# Human stem cell-derived cardiac microtissues with versus without embryonic stem cell-derived macrophages, day 3 (rows 1–262 of 786)

Human embryonic stem cell-derived cardiomyocytes and fibroblasts were formed into engineered cardiac microtissues, with or without primitive LYVE1+ macrophages. These macrophages were also derived from embryonic stem cells and resemble fetal yolk sac macrophages. In forming tissues, such macrophages engulf apoptotic cardiomyocytes through phosphatidylserine recognition, a process called efferocytosis. Whole microtissues were compared three days after formation.

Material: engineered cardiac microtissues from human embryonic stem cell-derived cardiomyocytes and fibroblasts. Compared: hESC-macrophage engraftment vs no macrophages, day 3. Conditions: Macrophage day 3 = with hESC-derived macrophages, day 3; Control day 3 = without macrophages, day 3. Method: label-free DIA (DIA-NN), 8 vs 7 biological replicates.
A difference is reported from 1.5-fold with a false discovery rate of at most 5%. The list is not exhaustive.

Of 3406 proteins compared, 430 were higher and 356 lower in “Macrophage day 3” than in “Control day 3”.

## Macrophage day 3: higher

| Gene name | Protein | Factor | Replicates agreeing |
| --- | --- | --- | --- |
| CAPG | Macrophage-capping protein | 17x | 8/8 |
| CTSZ | Cathepsin Z | 11x | 8/8 |
| TYMP | Thymidine phosphorylase | 10x | 8/8 |
| LGMN | Legumain | 10x | 8/8 |
| FUCA1 | Tissue alpha-L-fucosidase | 9.3x | 8/8 |
| SAMHD1 | Deoxynucleoside triphosphate triphosphohydrolase SAMHD1 | 7.9x | 8/8 |
| FABP4 | Fatty acid-binding protein, adipocyte | 7.8x | 8/8 |
| CTSB | Cathepsin B | 7.6x | 8/8 |
| WASF2 | Actin-binding protein WASF2 | 6.7x | 8/8 |
| FABP5 | Fatty acid-binding protein 5 | 6.2x | 8/8 |
| GPNMB | Transmembrane glycoprotein NMB | 5.8x | 8/8 |
| LIPA | Lysosomal acid lipase/cholesteryl ester hydrolase | 5.6x | 8/8 |
| BLVRB | Flavin reductase (NADPH) | 5.4x | 8/8 |
| CD163 | Scavenger receptor cysteine-rich type 1 protein M130 | 5.4x | 8/8 |
| MARCKS | Myristoylated alanine-rich C-kinase substrate | 5x | 8/8 |
| PLIN2 | Perilipin-2 | 4.9x | 8/8 |
| MICAL1 | [F-actin]-monooxygenase MICAL1 | 4.8x | 8/8 |
| CTSC | Dipeptidyl peptidase 1 | 4.8x | 8/8 |
| GM2A | Ganglioside GM2 activator | 4.5x | 8/8 |
| RAC2 | Ras-related C3 botulinum toxin substrate 2 | 4.5x | 8/8 |
| MAN2B1 | Lysosomal alpha-mannosidase | 4.4x | 8/8 |
| TMSB4X | Thymosin beta-4 | 4.4x | 8/8 |
| CSTB | Cystatin-B | 4.1x | 8/8 |
| LGALS3 | Galectin-3 | 4.1x | 8/8 |
| SIGLEC1 | Sialoadhesin | 4.1x | 8/8 |
| CPVL | Probable serine carboxypeptidase CPVL | 4x | 8/8 |
| CTSD | Cathepsin D | 4x | 8/8 |
| NAGA | Alpha-N-acetylgalactosaminidase | 3.7x | 8/8 |
| GAA | Lysosomal alpha-glucosidase | 3.7x | 8/8 |
| SDCBP | Syntenin-1 | 3.6x | 8/8 |
| RAP2B | Ras-related protein Rap-2b | 3.5x | 8/8 |
| GLMP | Glycosylated lysosomal membrane protein | 3.5x | 8/8 |
| CNDP2 | Cytosolic non-specific dipeptidase | 3.5x | 8/8 |
| ATG7 | Ubiquitin-like modifier-activating enzyme ATG7 | 3.5x | 8/8 |
| RHOG | Rho-related GTP-binding protein RhoG | 3.5x | 8/8 |
| ARRB1 | Beta-arrestin-1 | 3.4x | 8/8 |
| GRB2 | Growth factor receptor-bound protein 2 | 3.3x | 8/8 |
| SH3BGRL3 | SH3 domain-binding glutamic acid-rich-like protein 3 | 3.2x | 8/8 |
| TTYH3 | Protein tweety homolog 3 | 3.2x | 8/8 |
| PPT1 | Palmitoyl-protein thioesterase 1 | 3.2x | 8/8 |
| GUSB | Beta-glucuronidase | 3.1x | 8/8 |
| WDR91 | WD repeat-containing protein 91 | 3.1x | 8/8 |
| LCP1 | Plastin-2 | 3.1x | 8/8 |
| IQGAP2 | Ras GTPase-activating-like protein IQGAP2 | 3x | 8/8 |
| RAB32 | Ras-related protein Rab-32 | 3x | 8/8 |
| ATOX1 | Copper transport protein ATOX1 | 3x | 8/8 |
| TPM3 | Tropomyosin alpha-3 chain | 3x | 8/8 |
| DPP7 | Dipeptidyl peptidase 2 | 3x | 8/8 |
| GNPDA1 | Glucosamine-6-phosphate deaminase 1 | 3x | 8/8 |
| DNASE2 | Deoxyribonuclease-2-alpha | 3x | 8/8 |
| TPD52 | Tumor protein D52 | 3x | 8/8 |
| MGLL | Monoglyceride lipase | 3x | 8/8 |
| PPP6R1 | Serine/threonine-protein phosphatase 6 regulatory subunit 1 | 2.9x | 8/8 |
| DBI | Acyl-CoA-binding protein | 2.9x | 8/8 |
| WDR81 | WD repeat-containing protein 81 | 2.9x | 8/8 |
| HEXB | Beta-hexosaminidase subunit beta | 2.9x | 8/8 |
| FCGRT | IgG receptor FcRn large subunit p51 | 2.8x | 8/8 |
| PIN4 | Peptidyl-prolyl cis-trans isomerase NIMA-interacting 4 | 2.8x | 8/8 |
| CTSL | Procathepsin L | 2.8x | 8/8 |
| RNASET2 | Ribonuclease T2 | 2.8x | 8/8 |
| SNX2 | Sorting nexin-2 | 2.7x | 8/8 |
| DAB2 | Disabled homolog 2 | 2.7x | 8/8 |
| BROX | BRO1 domain-containing protein BROX | 2.7x | 8/8 |
| FTL | Ferritin light chain | 2.7x | 8/8 |
| MPP1 | 55 kDa erythrocyte membrane protein | 2.7x | 8/8 |
| GNS | N-acetylglucosamine-6-sulfatase | 2.7x | 8/8 |
| CERT1 | Ceramide transfer protein | 2.7x | 8/8 |
| SIRPA | Tyrosine-protein phosphatase non-receptor type substrate 1 | 2.7x | 8/8 |
| CORO1B | Coronin-1B | 2.7x | 8/8 |
| TCEAL3 | Transcription elongation factor A protein-like 3 | 2.6x | 8/8 |
| SNX5 | Sorting nexin-5 | 2.6x | 8/8 |
| WASHC2A/WASHC2C | WASH complex subunit 2A | 2.6x | 8/8 |
| PPP1R18 | Phostensin | 2.6x | 8/8 |
| PSAP | Prosaposin | 2.6x | 8/8 |
| PARVB | Beta-parvin | 2.6x | 8/8 |
| PEPD | Xaa-Pro dipeptidase | 2.5x | 8/8 |
| TWF2 | Twinfilin-2 | 2.5x | 8/8 |
| NAGK | N-acetyl-D-glucosamine kinase | 2.5x | 8/8 |
| LAP3 | Cytosol aminopeptidase | 2.5x | 8/8 |
| HSD17B11 | Estradiol 17-beta-dehydrogenase 11 | 2.5x | 8/8 |
| CTBS | Di-N-acetylchitobiase | 2.5x | 8/8 |
| CAP1 | Adenylyl cyclase-associated protein 1 | 2.5x | 8/8 |
| PITPNA | Phosphatidylinositol transfer protein alpha isoform | 2.5x | 8/8 |
| ARPC1B | Actin-related protein 2/3 complex subunit 1B | 2.5x | 8/8 |
| CYRIB | CYFIP-related Rac1 interactor B | 2.5x | 8/8 |
| TMOD3 | Tropomodulin-3 | 2.5x | 8/8 |
| SQOR | Sulfide:quinone oxidoreductase, mitochondrial | 2.4x | 8/8 |
| KCTD12 | BTB/POZ domain-containing protein KCTD12 | 2.4x | 8/8 |
| TRIM47 | E3 ubiquitin-protein ligase TRIM47 | 2.4x | 8/8 |
| GPX1 | Glutathione peroxidase 1 | 2.4x | 8/8 |
| ATP6V1F | V-type proton ATPase subunit F | 2.4x | 8/8 |
| FERMT3 | Fermitin family homolog 3 | 2.4x | 8/8 |
| SLC17A5 | Sialin | 2.4x | 8/8 |
| AP1S2 | AP-1 complex subunit sigma-2 | 2.4x | 8/8 |
| RAB8B | Ras-related protein Rab-8B | 2.4x | 8/8 |
| AHNAK2 | Protein AHNAK2 | 2.4x | 8/8 |
| VASP | Vasodilator-stimulated phosphoprotein | 2.3x | 8/8 |
| ELMO2 | Engulfment and cell motility protein 2 | 2.3x | 8/8 |
| VAC14 | Protein VAC14 homolog | 2.3x | 8/8 |
| AP1B1 | AP-1 complex subunit beta-1 | 2.3x | 8/8 |
| HECTD3 | E3 ubiquitin-protein ligase HECTD3 | 2.3x | 8/8 |
| MAN2C1 | Alpha-mannosidase 2C1 | 2.3x | 8/8 |
| INTS13 | Integrator complex subunit 13 | 2.3x | 8/8 |
| NCEH1 | Neutral cholesterol ester hydrolase 1 | 2.3x | 8/8 |
| ATP6V1C1 | V-type proton ATPase subunit C 1 | 2.3x | 8/8 |
| GRN | Progranulin | 2.3x | 8/8 |
| CTSA | Lysosomal protective protein | 2.2x | 8/8 |
| VAT1 | Synaptic vesicle membrane protein VAT-1 homolog | 2.2x | 8/8 |
| RNPEP | Aminopeptidase B | 2.2x | 8/8 |
| IDH1 | Isocitrate dehydrogenase [NADP] cytoplasmic | 2.2x | 8/8 |
| DNPH1 | 5-hydroxymethyl-dUMP N-hydrolase | 2.2x | 8/8 |
| STX7 | Syntaxin-7 | 2.2x | 8/8 |
| PPM1B | Protein phosphatase 1B | 2.2x | 8/8 |
| IQGAP1 | Ras GTPase-activating-like protein IQGAP1 | 2.2x | 8/8 |
| MOB1B/MOB1A | MOB kinase activator 1B | 2.2x | 8/8 |
| LGALS1 | Galectin-1 | 2.1x | 8/8 |

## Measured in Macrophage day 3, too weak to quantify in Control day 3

| Symbol | Description | Replicates detected |
| --- | --- | --- |
| F13A1 | Coagulation factor XIII A chain | 8/8 |
| ALDH1A2 | Retinal dehydrogenase 2 | 8/8 |
| FCER1G | High affinity immunoglobulin epsilon receptor subunit gamma | 8/8 |
| FOLR2 | Folate receptor beta | 7/8 |
| CPM | Carboxypeptidase M | 8/8 |
| CD14 | Monocyte differentiation antigen CD14 | 8/8 |
| CORO1A | Coronin-1A | 8/8 |
| HCLS1 | Hematopoietic lineage cell-specific protein | 8/8 |
| KYNU | Kynureninase | 8/8 |
| PTPRC | Receptor-type tyrosine-protein phosphatase C | 8/8 |
| CTSH | Pro-cathepsin H | 8/8 |
| FCGR3A | Low affinity immunoglobulin gamma Fc region receptor III-A | 8/8 |
| NPL | N-acetylneuraminate lyase | 8/8 |
| ITGAX | Integrin alpha-X | 8/8 |
| STAB1 | Stabilin-1 | 8/8 |
| AIF1 | Allograft inflammatory factor 1 | 8/8 |
| AMDHD2 | N-acetylglucosamine-6-phosphate deacetylase | 8/8 |
| IL4I1 | L-amino-acid oxidase | 8/8 |
| GMFG | Glia maturation factor gamma | 8/8 |
| VSIG4 | V-set and immunoglobulin domain-containing protein 4 | 8/8 |
| LPL | Lipoprotein lipase | 8/8 |
| PTPN6 | Tyrosine-protein phosphatase non-receptor type 6 | 8/8 |
| FCGR1A | High affinity immunoglobulin gamma Fc receptor I | 8/8 |
| NCKAP1L | Nck-associated protein 1-like | 8/8 |
| CD180 | CD180 antigen | 8/8 |
| NCF4 | Neutrophil cytosol factor 4 | 8/8 |
| GIMAP4 | GTPase IMAP family member 4 | 8/8 |
| SHTN1 | Shootin-1 | 8/8 |
| GIMAP5 | GTPase IMAP family member 5 | 8/8 |
| OAS2 | 2'-5'-oligoadenylate synthase 2 | 8/8 |
| C1QB | Complement C1q subcomponent subunit B | 8/8 |

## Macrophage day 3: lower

| Gene | Name | Factor | Replicates agreeing |
| --- | --- | --- | --- |
| F10 | Coagulation factor X | 8.8x | 5/5 |
| WNT5A | Protein Wnt-5a | 2.9x | 5/5 |
| MRPL21 | Large ribosomal subunit protein bL21m | 2.8x | 5/5 |
| TMEM245 | Transmembrane protein 245 | 2.8x | 8/8 |
| ATP1A2 | Sodium/potassium-transporting ATPase subunit alpha-2 | 2.7x | 7/7 |
| MAN1B1 | Endoplasmic reticulum mannosyl-oligosaccharide 1,2-alpha-mannosidase | 2.6x | 8/8 |
| CEMIP | Cell migration-inducing and hyaluronan-binding protein | 2.6x | 7/7 |
| SMPD4 | Sphingomyelin phosphodiesterase 4 | 2.6x | 7/7 |
| BMP5 | Bone morphogenetic protein 5 | 2.6x | 4/4 |
| AAAS | Aladin | 2.5x | 5/5 |
| MMGT1 | ER membrane protein complex subunit 5 | 2.5x | 7/7 |
| MCU | Calcium uniporter protein, mitochondrial | 2.4x | 8/8 |
| CXADR | Coxsackievirus and adenovirus receptor | 2.4x | 8/8 |
| HEPH | Hephaestin | 2.4x | 6/6 |
| PYCR1 | Pyrroline-5-carboxylate reductase 1, mitochondrial | 2.3x | 8/8 |
| PDK1 | [Pyruvate dehydrogenase (acetyl-transferring)] kinase isozyme 1, mitochondrial | 2.3x | 8/8 |
| PYCR2 | Pyrroline-5-carboxylate reductase 2 | 2.3x | 8/8 |
| PEX1 | Peroxisomal ATPase PEX1 | 2.2x | 6/6 |
| GFM2 | Ribosome-releasing factor 2, mitochondrial | 2.2x | 7/7 |
| FAM162A | Protein FAM162A | 2.2x | 8/8 |
| PARS2 | Probable proline--tRNA ligase, mitochondrial | 2.2x | 7/7 |
| FGF2 | Fibroblast growth factor 2 | 2.2x | 7/7 |
| ALDH18A1 | Delta-1-pyrroline-5-carboxylate synthase | 2.2x | 8/8 |
| HEATR1 | HEAT repeat-containing protein 1 | 2.2x | 7/7 |
| MRPL18 | Large ribosomal subunit protein uL18m | 2.2x | 2/2 |
| YARS2 | Tyrosine--tRNA ligase, mitochondrial | 2.1x | 8/8 |
| SLC2A1 | Solute carrier family 2, facilitated glucose transporter member 1 | 2.1x | 8/8 |
| LIG3 | DNA ligase 3 | 2.1x | 8/8 |
| AK4 | Adenylate kinase 4, mitochondrial | 2.1x | 8/8 |
| EARS2 | Nondiscriminating glutamyl-tRNA synthetase EARS2, mitochondrial | 2.1x | 7/7 |
| YTHDC1 | YTH domain-containing protein 1 | 2.1x | 8/8 |
| PRAF2 | PRA1 family protein 2 | 2.1x | 8/8 |
| THNSL1 | Threonine synthase-like 1 | 2.1x | 4/4 |
| MRPL2 | Large ribosomal subunit protein uL2m | 2.1x | 8/8 |
| CCDC80 | Coiled-coil domain-containing protein 80 | 2x | 8/8 |
| LDLR | Low-density lipoprotein receptor | 2x | 8/8 |
| MEST | Mesoderm-specific transcript homolog protein | 2x | 8/8 |
| IMPDH1 | Inosine-5'-monophosphate dehydrogenase 1 | 2x | 7/7 |
| TAMM41 | Phosphatidate cytidylyltransferase, mitochondrial | 2x | 8/8 |
| HSDL1 | Inactive hydroxysteroid dehydrogenase-like protein 1 | 2x | 8/8 |
| MACROD1 | ADP-ribose glycohydrolase MACROD1 | 2x | 8/8 |
| CPS1 | Carbamoyl-phosphate synthase [ammonia], mitochondrial | 2x | 8/8 |
| SENP3 | Sentrin-specific protease 3 | 2x | 2/2 |
| ALDH4A1 | Delta-1-pyrroline-5-carboxylate dehydrogenase, mitochondrial | 2x | 8/8 |
| PTCD2 | Pentatricopeptide repeat-containing protein 2, mitochondrial | 2x | 7/7 |
| FDFT1 | Squalene synthase | 2x | 8/8 |
| PRORP | Mitochondrial ribonuclease P catalytic subunit | 2x | 7/8 |
| CCDC51 | Mitochondrial potassium channel | 2x | 8/8 |
| NARS2 | Asparaginyl-tRNA synthetase | 2x | 8/8 |
| DLAT | Dihydrolipoyllysine-residue acetyltransferase component of pyruvate dehydrogenase complex, mitochondrial | 2x | 8/8 |
| AASS | Alpha-aminoadipic semialdehyde synthase, mitochondrial | 2x | 8/8 |
| MRPS18A | Large ribosomal subunit protein mL66 | 2x | 8/8 |
| ATP5MG | ATP synthase F(0) complex subunit g, mitochondrial | 2x | 8/8 |
| SEC61B | Protein transport protein Sec61 subunit beta | 2x | 8/8 |
| ADGRL2 | Adhesion G protein-coupled receptor L2 | 2x | 3/3 |
| SLC1A5 | Neutral amino acid transporter B(0) | 1.9x | 8/8 |
| MT-ND4 | NADH-ubiquinone oxidoreductase chain 4 | 1.9x | 4/4 |
| NDUFAF4 | NADH dehydrogenase [ubiquinone] 1 alpha subcomplex assembly factor 4 | 1.9x | 8/8 |
| MDN1 | Midasin | 1.9x | 8/8 |
| WDR36 | WD repeat-containing protein 36 | 1.9x | 5/5 |
| MRPS34 | Small ribosomal subunit protein mS34 | 1.9x | 8/8 |
| IGSF3 | Immunoglobulin superfamily member 3 | 1.9x | 8/8 |
| PHB2 | Prohibitin-2 | 1.9x | 8/8 |
| TMTC3 | Protein O-mannosyl-transferase TMTC3 | 1.9x | 8/8 |
| LRG1 | Leucine-rich alpha-2-glycoprotein | 1.9x | 8/8 |
| TOMM5 | Mitochondrial import receptor subunit TOM5 homolog | 1.9x | 8/8 |
| H1-0 | Histone H1.0 | 1.9x | 8/8 |
| PDCD11 | Protein RRP5 homolog | 1.9x | 8/8 |
| MTHFD1L | Monofunctional C1-tetrahydrofolate synthase, mitochondrial | 1.9x | 8/8 |
| FKBP11 | Peptidyl-prolyl cis-trans isomerase FKBP11 | 1.9x | 8/8 |
| PROS1 | Vitamin K-dependent protein S | 1.9x | 8/8 |
| ALDH5A1 | Succinate-semialdehyde dehydrogenase, mitochondrial | 1.9x | 8/8 |
| TMX4 | Thioredoxin-related transmembrane protein 4 | 1.9x | 8/8 |
| TMEM109 | Voltage-gated monoatomic cation channel TMEM109 | 1.9x | 8/8 |
| SLC25A10 | Mitochondrial dicarboxylate carrier | 1.9x | 8/8 |
| TM7SF2 | Delta(14)-sterol reductase TM7SF2 | 1.9x | 6/6 |
| MAGT1 | Dolichyl-diphosphooligosaccharide--protein glycosyltransferase subunit MAGT1 | 1.9x | 8/8 |
| SLC27A6 | Long-chain fatty acid transport protein 6 | 1.9x | 8/8 |
| NDUFB7 | NADH dehydrogenase [ubiquinone] 1 beta subcomplex subunit 7 | 1.9x | 8/8 |
| L2HGDH | L-2-hydroxyglutarate dehydrogenase, mitochondrial | 1.9x | 8/8 |
| TUSC3 | Dolichyl-diphosphooligosaccharide--protein glycosyltransferase subunit TUSC3 | 1.9x | 6/6 |
| VPS13A | Intermembrane lipid transfer protein VPS13A | 1.9x | 8/8 |
| GPX8 | Probable glutathione peroxidase 8 | 1.9x | 8/8 |
| MRPL1 | Large ribosomal subunit protein uL1m | 1.9x | 8/8 |
| SUCLA2 | Succinate--CoA ligase [ADP-forming] subunit beta, mitochondrial | 1.9x | 8/8 |
| DCAKD | Dephospho-CoA kinase domain-containing protein | 1.9x | 7/7 |
| RAB34 | Ras-related protein Rab-34 | 1.9x | 7/7 |
| ACAD8 | Isobutyryl-CoA dehydrogenase, mitochondrial | 1.9x | 8/8 |
| MRPS33 | Small ribosomal subunit protein mS33 | 1.9x | 8/8 |
| MSMO1 | Methylsterol monooxygenase 1 | 1.9x | 8/8 |
| MRPL3 | Large ribosomal subunit protein uL3m | 1.9x | 8/8 |
| VKORC1L1 | Vitamin K epoxide reductase complex subunit 1-like protein 1 | 1.9x | 8/8 |
| ORM1 | Alpha-1-acid glycoprotein 1 | 1.9x | 8/8 |
| PDHX | Pyruvate dehydrogenase protein X component, mitochondrial | 1.8x | 8/8 |
| SLC25A4 | ADP/ATP translocase 1 | 1.8x | 8/8 |
| LPCAT4 | Lysophospholipid acyltransferase LPCAT4 | 1.8x | 8/8 |
| MRPL17 | Large ribosomal subunit protein bL17m | 1.8x | 8/8 |
| ALDH1L2 | Mitochondrial 10-formyltetrahydrofolate dehydrogenase | 1.8x | 8/8 |
| ADH1C | Alcohol dehydrogenase 1C | 1.8x | 8/8 |
| MRPS24 | Small ribosomal subunit protein uS3m | 1.8x | 8/8 |
| MRPL23 | Large ribosomal subunit protein uL23m | 1.8x | 8/8 |
| CAMK2A | Calcium/calmodulin-dependent protein kinase type II subunit alpha | 1.8x | 5/5 |
| BCKDHB | 2-oxoisovalerate dehydrogenase subunit beta, mitochondrial | 1.8x | 8/8 |
| DHCR7 | 7-dehydrocholesterol reductase | 1.8x | 8/8 |
| SLC25A11 | Mitochondrial 2-oxoglutarate/malate carrier protein | 1.8x | 8/8 |
| CRELD1 | Protein disulfide isomerase CRELD1 | 1.8x | 7/7 |
| POLDIP2 | Polymerase delta-interacting protein 2 | 1.8x | 8/8 |
| ALDH6A1 | Methylmalonate-semialdehyde/malonate-semialdehyde dehydrogenase [acylating], mitochondrial | 1.8x | 8/8 |
| ELMOD2 | ELMO domain-containing protein 2 | 1.8x | 8/8 |
| PDHA1 | Pyruvate dehydrogenase E1 component subunit alpha, somatic form, mitochondrial | 1.8x | 8/8 |
| EXOG | Nuclease EXOG, mitochondrial | 1.8x | 8/8 |
| TMLHE | Trimethyllysine dioxygenase, mitochondrial | 1.8x | 8/8 |
| UBR5 | E3 ubiquitin-protein ligase UBR5 | 1.8x | 8/8 |
| ATP5F1A | ATP synthase F(1) complex subunit alpha, mitochondrial | 1.8x | 8/8 |
| MRPS16 | Small ribosomal subunit protein bS16m | 1.8x | 8/8 |

Many of the proteins that are higher, or detected only with macrophages, are the macrophages' own proteins, such as CD14, CD163, PTPRC, FOLR2 and many lysosomal hydrolases. They mark the added cells rather than a response of the cardiac cells. Among the lower proteins are enzymes of proline synthesis (PYCR1, PYCR2, ALDH18A1), mitochondrial translation factors and the stress-associated glucose transporter SLC2A1.